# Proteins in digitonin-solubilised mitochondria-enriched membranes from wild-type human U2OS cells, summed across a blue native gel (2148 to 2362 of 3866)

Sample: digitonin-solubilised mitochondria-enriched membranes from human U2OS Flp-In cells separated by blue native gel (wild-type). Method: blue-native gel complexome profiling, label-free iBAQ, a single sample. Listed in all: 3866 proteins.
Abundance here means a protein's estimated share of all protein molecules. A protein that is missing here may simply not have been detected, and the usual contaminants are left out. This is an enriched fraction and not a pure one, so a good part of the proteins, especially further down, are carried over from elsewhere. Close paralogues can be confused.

| Rank | Gene name | Name | Abundance (ppm) | Usual location |
| --- | --- | --- | --- | --- |
| 2148 | SLC33A1 | Acetyl-coenzyme A transporter 1 | 17 | endoplasmic reticulum |
| 2149 | CPSF7 | Cleavage and polyadenylation specificity factor subunit 7 | 17 | nucleus and cytoplasm |
| 2150 | TP53I11 | Tumor protein p53-inducible protein 11 | 17 |  |
| 2151 | BOLA2 | BolA-like protein 2 | 17 | cytoplasm and nucleus |
| 2152 | CD47 | Leukocyte surface antigen CD47 | 17 | cell membrane |
| 2153 | CMTM3 | CKLF-like MARVEL transmembrane domain-containing protein 3 | 17 | membrane |
| 2154 | CARS1 | Cysteine--tRNA ligase, cytoplasmic | 17 | cytoplasm |
| 2155 | UQCC4 | Ubiquinol-cytochrome c reductase complex assembly factor 4 | 17 | mitochondrion |
| 2156 | FBXO22 | F-box only protein 22 | 17 | cytoplasm and nucleus |
| 2157 | SPATS2L | SPATS2-like protein | 17 | cytoplasm and nucleus |
| 2158 | MAD2L1 | Mitotic spindle assembly checkpoint protein MAD2A | 17 | nucleus and chromosome |
| 2159 | TRIP6 | Thyroid receptor-interacting protein 6 | 17 | cytoplasm and cytoskeleton |
| 2160 | MAN2B1 | Lysosomal alpha-mannosidase | 17 | lysosome |
| 2161 | TMEM63A | Mechanosensitive cation channel TMEM63A | 17 | lysosome and early endosome membrane |
| 2162 | NEGR1 | Neuronal growth regulator 1 | 17 | cell membrane |
| 2163 | TMEM223 | Transmembrane protein 223 | 17 | mitochondrion |
| 2164 | PRPS1/PRPS1L1/PRPS2 | Ribose-phosphate pyrophosphokinase 1 | 17 |  |
| 2165 | SMARCE1 | SWI/SNF-related matrix-associated actin-dependent regulator of chromatin subfamily E member 1 | 17 | nucleus |
| 2166 | PITPNA | Phosphatidylinositol transfer protein alpha isoform | 17 | cytoplasm and nucleus |
| 2167 | HOOK3 | Protein Hook homolog 3 | 17 | cytoplasm and cytoskeleton |
| 2168 | PARL | Presenilin-associated rhomboid-like protein, mitochondrial | 17 | mitochondrion and nucleus |
| 2169 | MAN2A1 | Alpha-mannosidase 2 | 17 | Golgi |
| 2170 | PRPF8 | Pre-mRNA-processing-splicing factor 8 | 17 | nucleus |
| 2171 | CD46 | Membrane cofactor protein | 17 | cytoplasmic vesicle and secretory vesicle |
| 2172 | UBE2E2 | Ubiquitin-conjugating enzyme E2 E2 | 17 |  |
| 2173 | ELMOD2 | ELMO domain-containing protein 2 | 17 |  |
| 2174 | VPS33A | Vacuolar protein sorting-associated protein 33A | 17 | cytoplasmic vesicle and late endosome membrane |
| 2175 | ILKAP | Integrin-linked kinase-associated serine/threonine phosphatase 2C | 17 | cytoplasm |
| 2176 | ABCC4 | ATP-binding cassette sub-family C member 4 | 17 | basolateral cell membrane and apical cell membrane |
| 2177 | FAF1 | FAS-associated factor 1 | 17 | nucleus |
| 2178 | DHX15 | ATP-dependent RNA helicase DHX15 | 17 | nucleus and nucleolus |
| 2179 | SNRNP200 | U5 small nuclear ribonucleoprotein 200 kDa helicase | 17 | nucleus |
| 2180 | TAX1BP3 | Tax1-binding protein 3 | 17 | cytoplasm and nucleus |
| 2181 | PSMD5 | 26S proteasome non-ATPase regulatory subunit 5 | 17 |  |
| 2182 | MTAP | S-methyl-5'-thioadenosine phosphorylase | 16 | cytoplasm and nucleus |
| 2183 | FUT8 | Alpha-(1,6)-fucosyltransferase | 16 | Golgi |
| 2184 | PGM2 | Phosphopentomutase | 16 | cytoplasm and cytosol |
| 2185 | NUP62 | Nuclear pore glycoprotein p62 | 16 | nucleus and nuclear pore complex |
| 2186 | MSH2 | DNA mismatch repair protein Msh2 | 16 | nucleus and chromosome |
| 2187 | G3BP2 | Ras GTPase-activating protein-binding protein 2 | 16 | cytoplasm and stress granule |
| 2188 | RPA2 | Replication protein A 32 kDa subunit | 16 | nucleus and pml body |
| 2189 | MPV17 | Mitochondrial inner membrane protein Mpv17 | 16 | mitochondrion |
| 2190 | SH3BGRL | Adapter SH3BGRL | 16 | cytoplasm and cytosol |
| 2191 | ORMDL3 | ORM1-like protein 3 | 16 | endoplasmic reticulum |
| 2192 | ECE1 | Endothelin-converting enzyme 1 | 16 | cell membrane |
| 2193 | DTD1 | D-aminoacyl-tRNA deacylase 1 | 16 | nucleus and cytoplasm |
| 2194 | PBK | Lymphokine-activated killer T-cell-originated protein kinase | 16 |  |
| 2195 | RAB43 | Ras-related protein Rab-43 | 16 | cytoplasmic vesicle and phagosome |
| 2196 | TK2 | Thymidine kinase 2, mitochondrial | 16 | mitochondrion |
| 2197 | GLIPR1 | Glioma pathogenesis-related protein 1 | 16 | membrane |
| 2198 | NUP37 | Nucleoporin Nup37 | 16 | chromosome and centromere |
| 2199 | NAGK | N-acetyl-D-glucosamine kinase | 16 |  |
| 2200 | TPM1 | Tropomyosin alpha-1 chain | 16 | cytoplasm and cytoskeleton |
| 2201 | NME4 | Nucleoside diphosphate kinase, mitochondrial | 16 | mitochondrion |
| 2202 | NDC80 | Kinetochore protein NDC80 homolog | 16 | nucleus and chromosome |
| 2203 | STX18 | Syntaxin-18 | 16 | endoplasmic reticulum and Golgi |
| 2204 | NHERF1 | Na(+)/H(+) exchange regulatory cofactor NHE-RF1 | 16 | cytoplasm and apical cell membrane |
| 2205 | HSPBP1 | Hsp70-binding protein 1 | 16 |  |
| 2206 | GTF3C5 | General transcription factor 3C polypeptide 5 | 16 | nucleus |
| 2207 | UFSP2 | Ufm1-specific protease 2 | 16 | endoplasmic reticulum and cytoplasm |
| 2208 | DNAJC9 | DnaJ homolog subfamily C member 9 | 16 | nucleus and cytoplasm |
| 2209 | PMVK | Phosphomevalonate kinase | 16 | cytoplasm and cytosol |
| 2210 | ERC1 | ELKS/Rab6-interacting/CAST family member 1 | 16 | cytoplasm and cytoskeleton |
| 2211 | AHNAK2 | Protein AHNAK2 | 16 | nucleus |
| 2212 | ADPRS | ADP-ribosylhydrolase ARH3 | 16 | nucleus and cytoplasm |
| 2213 | COX19 | Cytochrome c oxidase assembly protein COX19 | 15 | cytoplasm and cytosol |
| 2214 | ZG16B | Pancreatic adenocarcinoma up-regulated factor | 15 | secreted and cytoplasm |
| 2215 | GGCX | Vitamin K-dependent gamma-carboxylase | 15 | endoplasmic reticulum |
| 2216 | SELENOM | Selenoprotein M | 15 | cytoplasm and perinuclear region |
| 2217 | LRRC20 | Leucine-rich repeat-containing protein 20 | 15 |  |
| 2218 | SNRPD2 | Small nuclear ribonucleoprotein Sm D2 | 15 | cytoplasm and cytosol |
| 2219 | ISG15 | Ubiquitin-like protein ISG15 | 15 | cytoplasm and secreted |
| 2220 | EXOSC9 | Exosome complex component RRP45 | 15 | cytoplasm and nucleus |
| 2221 | EHD2 | EH domain-containing protein 2 | 15 | cell membrane and membrane |
| 2222 | KPNA3 | Importin subunit alpha-4 | 15 | cytoplasm and nucleus |
| 2223 | KCT2 | Keratinocyte-associated transmembrane protein 2 | 15 | membrane |
| 2224 | SDR39U1 | Epimerase family protein SDR39U1 | 15 |  |
| 2225 | GNPDA2 | Glucosamine-6-phosphate deaminase 2 | 15 | cytoplasm |
| 2226 | CTBP2 | C-terminal-binding protein 2 | 15 | nucleus and synapse |
| 2227 | TMEM87A | Transmembrane protein 87A | 15 | cell membrane and Golgi |
| 2228 | ODR4 | Protein odr-4 homolog | 15 | membrane |
| 2229 | TUBG1/TUBG2 | Tubulin gamma-1 chain | 15 | cytoplasm and cytoskeleton |
| 2230 | CTNND1 | Catenin delta-1 | 15 | cell junction and adherens junction |
| 2231 | STAU1 | Double-stranded RNA-binding protein Staufen homolog 1 | 15 | cytoplasm and rough endoplasmic reticulum |
| 2232 | FLAD1 | FAD synthase | 15 | mitochondrion and cytoplasm |
| 2233 | DDX6 | Probable ATP-dependent RNA helicase DDX6 | 15 | cytoplasm and p-body |
| 2234 | DHTKD1 | 2-oxoadipate dehydrogenase complex component E1 | 15 | mitochondrion |
| 2235 | NDUFAF5 | Arginine-hydroxylase NDUFAF5, mitochondrial | 15 | mitochondrion |
| 2236 | CAB39 | Calcium-binding protein 39 | 15 | cytoplasm |
| 2237 | PSMD9 | 26S proteasome non-ATPase regulatory subunit 9 | 15 |  |
| 2238 | C12orf57 | Protein C10 | 15 | cytoplasm |
| 2239 | TGOLN2 | Trans-Golgi network integral membrane protein 2 | 15 | cell membrane and Golgi |
| 2240 | PABPN1 | Polyadenylate-binding protein 2 | 15 | nucleus and cytoplasm |
| 2241 | FITM2 | Acyl-coenzyme A diphosphatase FITM2 | 15 | endoplasmic reticulum |
| 2242 | TTC1 | Tetratricopeptide repeat protein 1 | 15 |  |
| 2243 | SELENOO | Protein adenylyltransferase SelO, mitochondrial | 15 | mitochondrion |
| 2244 | LANCL1 | Glutathione S-transferase LANCL1 | 15 | cytoplasm and cell membrane |
| 2245 | ACO1 | Cytoplasmic aconitate hydratase | 15 | cytoplasm and cytosol |
| 2246 | LSG1 | Large subunit GTPase 1 homolog | 15 | cytoplasm and endoplasmic reticulum |
| 2247 | PURB | Transcriptional regulator protein Pur-beta | 15 | nucleus |
| 2248 | BCKDK | Branched-chain alpha-ketoacid dehydrogenase kinase | 15 | mitochondrion |
| 2249 | DCK | Deoxycytidine kinase | 15 | nucleus |
| 2250 | DPY30 | Protein dpy-30 homolog | 14 | nucleus and Golgi |
| 2251 | GXYLT1 | Glucoside xylosyltransferase 1 | 14 | membrane |
| 2252 | PAM16 | Mitochondrial import inner membrane translocase subunit TIM16 | 14 | mitochondrion |
| 2253 | LRRC8A | Volume-regulated anion channel subunit LRRC8A | 14 | cell membrane and lysosome |
| 2254 | REEP6 | Receptor expression-enhancing protein 6 | 14 | endoplasmic reticulum and cytoplasmic vesicle |
| 2255 | SPC25 | Kinetochore protein Spc25 | 14 | nucleus and chromosome |
| 2256 | UBE2T | Ubiquitin-conjugating enzyme E2 T | 14 | nucleus |
| 2257 | GPHN | Gephyrin | 14 | postsynaptic cell membrane and cell membrane |
| 2258 | NUDCD1 | NudC domain-containing protein 1 | 14 | cytoplasm and nucleus |
| 2259 | MTERF4 | Transcription termination factor 4, mitochondrial | 14 | mitochondrion |
| 2260 | POLR2E | DNA-directed RNA polymerases I, II, and III subunit RPABC1 | 14 | nucleus and nucleolus |
| 2261 | PIEZO1 | Piezo-type mechanosensitive ion channel component 1 | 14 | endoplasmic reticulum and cell membrane |
| 2262 | SNX1 | Sorting nexin-1 | 14 | endosome membrane and Golgi |
| 2263 | BAK1 | Bcl-2 homologous antagonist/killer | 14 | mitochondrion |
| 2264 | PICALM | Phosphatidylinositol-binding clathrin assembly protein | 14 | cell membrane and membrane |
| 2265 | SDC2 | Syndecan-2 | 14 | membrane |
| 2266 | CIAPIN1 | Anamorsin | 14 | cytoplasm and nucleus |
| 2267 | PTDSS2 | Phosphatidylserine synthase 2 | 14 | endoplasmic reticulum |
| 2268 | SEC23B | Protein transport protein Sec23B | 14 | cytoplasmic vesicle and copii-coated vesicle membrane |
| 2269 | MRRF | Ribosome-recycling factor, mitochondrial | 14 | mitochondrion |
| 2270 | CTBP1 | C-terminal-binding protein 1 | 14 | cytoplasm and nucleus |
| 2271 | HEBP2 | Heme-binding protein 2 | 14 | cytoplasm and mitochondrion |
| 2272 | CYFIP1 | Cytoplasmic FMR1-interacting protein 1 | 14 | cytoplasm and perinuclear region |
| 2273 | GFER | FAD-linked sulfhydryl oxidase ALR | 14 | mitochondrion and cytoplasm |
| 2274 | GPAT4 | Glycerol-3-phosphate acyltransferase 4 | 14 | endoplasmic reticulum |
| 2275 | TMEM9 | Proton-transporting V-type ATPase complex assembly regulator TMEM9 | 14 | lysosome and late endosome membrane |
| 2276 | ABCF1 | ATP-binding cassette sub-family F member 1 | 14 | cytoplasm and nucleus |
| 2277 | UCK2 | Uridine-cytidine kinase 2 | 14 |  |
| 2278 | PDGFRB | Platelet-derived growth factor receptor beta | 14 | cell membrane and cytoplasmic vesicle |
| 2279 | AAAS | Aladin | 14 | nucleus and nuclear pore complex |
| 2280 | ELAC2 | Zinc phosphodiesterase ELAC protein 2 | 14 | mitochondrion and nucleus |
| 2281 | TOR1B | Torsin-1B | 14 | endoplasmic reticulum and nucleus |
| 2282 | AGPAT5 | 1-acyl-sn-glycerol-3-phosphate acyltransferase epsilon | 14 | endoplasmic reticulum and nucleus |
| 2283 | TRABD | TraB domain-containing protein | 14 |  |
| 2284 | PTK7 | Inactive tyrosine-protein kinase 7 | 14 | membrane and cell junction |
| 2285 | MPZL1 | Myelin protein zero-like protein 1 | 14 | membrane |
| 2286 | DNPH1 | 5-hydroxymethyl-dUMP N-hydrolase | 14 | cytoplasm and nucleus |
| 2287 | EPHB4 | Ephrin type-B receptor 4 | 14 | cell membrane |
| 2288 | KNSTRN | Small kinetochore-associated protein | 14 | nucleus and chromosome |
| 2289 | P3H4 | Endoplasmic reticulum protein SC65 | 14 | endoplasmic reticulum |
| 2290 | NSUN2 | RNA cytosine C(5)-methyltransferase NSUN2 | 14 | nucleus and nucleolus |
| 2291 | SMYD5 | Protein-lysine N-trimethyltransferase SMYD5 | 14 | cytoplasm |
| 2292 | APOOL | MICOS complex subunit MIC27 | 14 | mitochondrion |
| 2293 | ALG9 | Alpha-1,2-mannosyltransferase ALG9 | 13 | endoplasmic reticulum |
| 2294 | VWA8 | von Willebrand factor A domain-containing protein 8 | 13 | mitochondrion and peroxisome |
| 2295 | ASF1B | Histone chaperone ASF1B | 13 | nucleus and cytoplasm |
| 2296 | GMPPA | Mannose-1-phosphate guanylyltransferase regulatory subunit alpha | 13 | cytoplasm |
| 2297 | ZYX | Zyxin | 13 | cytoplasm and cytoskeleton |
| 2298 | SLC20A1 | Sodium-dependent phosphate transporter 1 | 13 | cell membrane |
| 2299 | ZNF185 | Zinc finger protein 185 | 13 | cytoplasm and cytoskeleton |
| 2300 | VMA12 | Vacuolar ATPase assembly protein VMA12 | 13 | cytoplasmic vesicle and copi-coated vesicle membrane |
| 2301 | DSP | Desmoplakin | 13 | cell junction and desmosome |
| 2302 | GORASP2 | Golgi reassembly-stacking protein 2 | 13 | Golgi and endoplasmic reticulum |
| 2303 | DDX28 | Probable ATP-dependent RNA helicase DDX28 | 13 | nucleus and mitochondrion |
| 2304 | PDLIM7 | PDZ and LIM domain protein 7 | 13 | cytoplasm and cytoskeleton |
| 2305 | MAVS | Mitochondrial antiviral-signaling protein | 13 | mitochondrion and peroxisome |
| 2306 | CNOT7 | CCR4-NOT transcription complex subunit 7 | 13 | nucleus and cytoplasm |
| 2307 | GALC | Galactocerebrosidase | 13 | lysosome |
| 2308 | GNPNAT1 | Glucosamine 6-phosphate N-acetyltransferase | 13 | Golgi and endosome membrane |
| 2309 | FIBP | Acidic fibroblast growth factor intracellular-binding protein | 13 | nucleus and endomembrane system |
| 2310 | CDC5L | Cell division cycle 5-like protein | 13 | nucleus and cytoplasm |
| 2311 | ABCC1 | Multidrug resistance-associated protein 1 | 13 | cell membrane and basolateral cell membrane |
| 2312 | WARS1 | Tryptophan--tRNA ligase, cytoplasmic | 13 | cytoplasm |
| 2313 | GCA | Grancalcin | 13 | cytoplasm and cytoplasmic granule membrane |
| 2314 | PSMF1 | Proteasome inhibitor PI31 subunit | 13 | cytoplasm and endoplasmic reticulum |
| 2315 | ATAD3B | ATPase family AAA domain-containing protein 3B | 13 | mitochondrion |
| 2316 | MPV17L2 | Mpv17-like protein 2 | 13 | membrane and mitochondrion |
| 2317 | ERI3 | ERI1 exoribonuclease 3 | 13 |  |
| 2318 | JCHAIN | Immunoglobulin J chain | 13 | secreted |
| 2319 | TSPYL5 | Testis-specific Y-encoded-like protein 5 | 13 |  |
| 2320 | ARPC5L | Actin-related protein 2/3 complex subunit 5-like protein | 13 | cytoplasm and cytoskeleton |
| 2321 | CHD4 | Chromodomain-helicase-DNA-binding protein 4 | 13 | nucleus and cytoplasm |
| 2322 | ABCB8 | Mitochondrial potassium channel ATP-binding subunit | 13 | mitochondrion |
| 2323 | MMP14 | Matrix metalloproteinase-14 | 13 | cell membrane and melanosome |
| 2324 | PCBD1 | Pterin-4-alpha-carbinolamine dehydratase | 13 | cytoplasm and nucleus |
| 2325 | NIT2 | Omega-amidase NIT2 | 13 | cytoplasm |
| 2326 | SEC62 | Translocation protein SEC62 | 13 | endoplasmic reticulum |
| 2327 | TAMM41 | Phosphatidate cytidylyltransferase, mitochondrial | 13 | mitochondrion |
| 2328 | PLPP1 | Phospholipid phosphatase 1 | 13 | cell membrane and apical cell membrane |
| 2329 | RCN3 | Reticulocalbin-3 | 13 | endoplasmic reticulum |
| 2330 | CSNK2A2 | Casein kinase II subunit alpha' | 13 | nucleus and cytoplasm |
| 2331 | PLSCR1 | Phospholipid scramblase 1 | 13 | cell membrane and nucleus |
| 2332 | MYCBP | c-Myc-binding protein | 13 | cytoplasm and nucleus |
| 2333 | LYAR | Cell growth-regulating nucleolar protein | 13 | nucleus and nucleolus |
| 2334 | FARS2 | Phenylalanine--tRNA ligase, mitochondrial | 13 | mitochondrion |
| 2335 | UPP1 | Uridine phosphorylase 1 | 13 |  |
| 2336 | IDE | Insulin-degrading enzyme | 13 | cytoplasm and cytosol |
| 2337 | COPE | Coatomer subunit epsilon | 13 | cytoplasm and Golgi |
| 2338 | HACD2 | Very-long-chain (3R)-3-hydroxyacyl-CoA dehydratase 2 | 13 | endoplasmic reticulum |
| 2339 | SFXN2 | Sideroflexin-2 | 13 | mitochondrion |
| 2340 | TSNAX | Translin-associated protein X | 13 | cytoplasm and perinuclear region |
| 2341 | NCAPD2 | Condensin complex subunit 1 | 12 | nucleus and cytoplasm |
| 2342 | PYURF | Protein preY, mitochondrial | 12 | mitochondrion |
| 2343 | SRM | Spermidine synthase | 12 |  |
| 2344 | FTO | Alpha-ketoglutarate-dependent dioxygenase FTO | 12 | nucleus and cytoplasm |
| 2345 | RAB12 | Ras-related protein Rab-12 | 12 | recycling endosome membrane and lysosome |
| 2346 | EXD2 | Exonuclease 3'-5' domain-containing protein 2 | 12 | mitochondrion and nucleus |
| 2347 | PTP4A1 | Protein tyrosine phosphatase type IVA 1 | 12 | cell membrane and early endosome |
| 2348 | RALY | RNA-binding protein Raly | 12 | nucleus |
| 2349 | ARMT1 | Damage-control phosphatase ARMT1 | 12 |  |
| 2350 | CDC37 | Hsp90 co-chaperone Cdc37 | 12 | cytoplasm |
| 2351 | GTPBP3 | 5-taurinomethyluridine-[tRNA] synthase subunit GTPB3, mitochondrial | 12 | mitochondrion and cytoplasm |
| 2352 | ACADL | Long-chain specific acyl-CoA dehydrogenase, mitochondrial | 12 | mitochondrion |
| 2353 | CDH13 | Cadherin-13 | 12 | cell membrane and cytoplasm |
| 2354 | RAB33B/RAB33A | Ras-related protein Rab-33B | 12 | Golgi and preautophagosomal structure membrane |
| 2355 | TWF2 | Twinfilin-2 | 12 | cytoplasm and cytoskeleton |
| 2356 | RNF170 | E3 ubiquitin-protein ligase RNF170 | 12 | endoplasmic reticulum |
| 2357 | MSRB2 | Methionine-R-sulfoxide reductase B2, mitochondrial | 12 | mitochondrion |
| 2358 | UBQLN4 | Ubiquilin-4 | 12 | nucleus and cytoplasm |
| 2359 | NUP43 | Nucleoporin Nup43 | 12 | chromosome and centromere |
| 2360 | QTRT1 | Queuine tRNA-ribosyltransferase catalytic subunit 1 | 12 | cytoplasm and mitochondrion |
| 2361 | PACSIN3 | Protein kinase C and casein kinase substrate in neurons protein 3 | 12 | cytoplasm and cell membrane |
| 2362 | MAP2K3 | Dual specificity mitogen-activated protein kinase kinase 3 | 12 |  |